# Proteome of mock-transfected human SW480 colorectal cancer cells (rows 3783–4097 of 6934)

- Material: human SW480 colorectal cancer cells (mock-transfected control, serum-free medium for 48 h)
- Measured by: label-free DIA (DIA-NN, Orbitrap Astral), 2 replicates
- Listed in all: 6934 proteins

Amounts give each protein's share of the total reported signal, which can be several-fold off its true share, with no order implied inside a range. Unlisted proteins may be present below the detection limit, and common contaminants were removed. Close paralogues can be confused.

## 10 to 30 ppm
ABCC1; ABCD1; ABRAXAS2; ABT1; ACBD6; ACSF2; ACTR10; ACTR1B; ADD1; ADD3; ADPGK; AFF4; ALDOC; ALG13; ANKRD16; ANKRD17; ANO6; AP1M2; AP1S2; APCDD1; APTX; ARFGEF1; ARHGEF12; ARID2; ARRB1; ASDURF; ATF1.
ATM; ATP11C; ATP2B1; ATP6V0A1; ATPAF2; BBX; BCS1L; BECN1; BIN1; BIRC2; BLM; BOD1L1; BRI3BP; BSCL2; C17orf75; C5orf22; CAVIN3; CBLL1; CCDC137; CCDC97; CCND1; CCNT1; CD109; CD70; CDC45; CDK5RAP1; CDS2.
CEP85; CHD1L; CIP2A; CLASP2; CLYBL; CNOT11; COA1; COG2; COG3; COG7; COMMD2; COPS7B; CROCC; CRYZL1; CYP27A1; CYP2S1; CYTH1; DCAF7; DDX11; DENND4C; DERA; DHX40; DICER1; DIPK2A; DLGAP4; DNAJC15; DOCK11.
DOCK4; DOCK5; DPCD; ECSIT; EEF1AKMT4; EEPD1; EHBP1L1; EHMT2; EIF2AK1; ELMO2; ELP2; EMC3; EPN1; EPS15L1; ERBIN; ERCC1; ERCC5; EWSR1; EXOC5; EXOC6B; EXOSC7; FAM111B; FAM114A2; FAM20B; FAM83H; FANCD2; FARP1.
FBXO45; FGFR4; FOCAD; FSAF1; FYTTD1; GATB; GCC2; GINS4; GMEB1; GMEB2; GOLGA3; GOLGA5; GRK2; GTPBP3; H6PD; HACL1; HEATR3; HELZ2; HERC4; HSD17B8; IFT27; IFT52; INPP5K; INTS3; INTS4; INTS5; ISY1.
ITSN1; KAT8; KIF1A; KIF3A; KPNA3; LENG9; LEO1; LIMS3/LIMS4; LLGL1; LNPK; LYPLA2; MALT1; MAN2A1; MARK3; MB21D2; MELK; MEST; METTL3; METTL5; MFSD10; MIA3; MICAL3; MKRN2; MLH1; MLYCD; MMP14; MMTAG2.
MMUT; MOCS3; MON1B; MPHOSPH8; MPP1; MRM3; MRPL20; MTA3; MTO1; MTPAP; MTRR; NCAPG2; NCDN; NECAP1; NMNAT1; NMT2; NOP9; NUB1; NUDT16L1; NUDT2; NXT1; OBSCN; OS9; OSBPL1A; OSTM1; P3H1; PALM2AKAP2.
PALS1; PANK2; PANX1; PARG; PGGT1B; PHF10; PHLDA1; PIGK; PIK3R4; PINX1; PIP4K2A; PLCD3; PLEKHA1; PLSCR1; PNKD; POLR3E; POLR3H; PPFIA3; PPOX; PPP4R1; PSMG3; PTPRJ; PYCR3; RAB12; RAB39A; RAB6D/RAB6C; RAMAC.
RAPH1; RASA2; RBL1; RBMS1; RCOR1; RETSAT; RFX1; RGS19; RICTOR; RIOX1; RMDN3; RNF169; RNF25; RNGTT; RPRD2; RPUSD4; RRAS; SAPCD2; SCAMP1; SCRN3; SERINC3; SERPINB5; SFXN4; SHCBP1; SHKBP1; SIPA1L1; SIVA1.
SLBP; SLC25A15; SLC25A32; SLC30A7; SLC35F2; SLC9A1; SMAP2; SMC5; SMG8; SMYD2; SMYD3; SNF8; SNRNP27; SNX15; SOWAHC; SPAST; SPC24; SPRYD3; STIL; STK11IP; STRN3; SUZ12; SYNGR1; SYVN1; TAMM41; TBC1D22A; TBC1D23.
TDP1; TENT4B; TEX30; TIA1; TIMELESS; TIMM21; TM9SF1; TMEM177; TMEM223; TMEM87B; TMUB1; TOR1A; TPBG; TRA2A; TRAPPC1; TRIM32; TRIOBP; TRIP4; TRUB2; TSEN54; TSPYL2; TUBGCP4; TWNK; UQCC3; USF1; USP1; USP13.
USP36; VGF; VIRMA; VMA22; VPS13A; VPS18; VPS33B; WARS2; WDR11; WDR6; WIZ; XIAP; ZBTB33; ZFP91; ZMYM2; ZMYND8; ZNHIT2; ZWILCH.